## Homo sapiens SMAD6 – Mothers against decapentaplegic homolog 6

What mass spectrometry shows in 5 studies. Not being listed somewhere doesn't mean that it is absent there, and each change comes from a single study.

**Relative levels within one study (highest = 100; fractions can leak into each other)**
- P12-ICHIKAWA cells 100, MOLT-13 cells 87, CCRF-CEM cells 72, TALL-104 cells 64, down to ALL-PO cells 14

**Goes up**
- human Ff-I01 iPSCs differentiated into hepatocyte-like cells in 2D culture | day 9 of differentiation vs day 0 iPSCs | 3.2× (n=3)
- human Ff-I01 iPSCs differentiated into hepatocyte-like cells in 2D culture | day 11 of differentiation vs day 0 iPSCs | 2.6× (n=3)

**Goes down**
- NP-40-insoluble fraction of human IMR90 lung fibroblasts | replicative senescent vs proliferative | 1.7× (n=4)
- proliferative early-passage human IMR90 lung fibroblasts | DMAG-17 (3 days) vs untreated | 2.3× (n=3)
- human IMR90 lung fibroblasts | replicative senescent vs proliferative cells | 1.8× (n=4)
- human MD55A3 melanoma cells | IFNγ (250 U/ml, 48 h) vs untreated | quantified only in Untreated (n=2)

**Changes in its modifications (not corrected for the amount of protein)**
- S280 phosphorylation (O43541): human ML-1 cells | 10% serum (10 min) vs untreated | 280× lower (n=4)